**rps19 – Small ribosomal subunit protein eS19 in Danio rerio [Q6PBW7]**

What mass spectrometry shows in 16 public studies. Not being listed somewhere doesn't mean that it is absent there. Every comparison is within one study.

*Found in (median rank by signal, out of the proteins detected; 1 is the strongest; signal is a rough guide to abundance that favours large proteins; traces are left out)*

* larval trunk [rank 83 of 5700 (1 study)]
* endothelial cells [rank 49 of 2000 (1 study)]
* larva [rank 69 of 1300 (1 study)]
* liver [rank 150 of 3000 (2 studies, 140 to 160)]
* PAC2 cells [rank 360 of 6400 (1 study)]
* embryo [rank 210 of 1500 (3 studies, 73 to 550)]
* atrium [rank 470 of 5300 (1 study)]
* ventricle [rank 510 of 5000 (1 study)]
* testis [rank 290 of 1100 (1 study)]
* eye [rank 490 of 2700 (1 study)]
* gastrointestinal tract [rank 540 of 1700 (1 study)]
* gut [rank 300 of 480 (1 study)]
* heart [rank 560 of 1200 (1 study)]
* sperm [rank 1400 of 4700 (1 study)]

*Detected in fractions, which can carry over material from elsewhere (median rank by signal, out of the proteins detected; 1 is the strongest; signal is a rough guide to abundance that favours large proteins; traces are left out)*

* lens, cortex [rank 100 of 1600 (1 study)]
* lens, nucleus [rank 190 of 1500 (1 study)]

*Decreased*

* whole eyes of adult zebrafish; bbs1 knockout vs wild type: 2x (n=4)

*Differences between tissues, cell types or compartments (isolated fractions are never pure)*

* lens of adult wild-type AB zebrafish; lens nucleus vs lens cortex: 1.9x lower (n=3)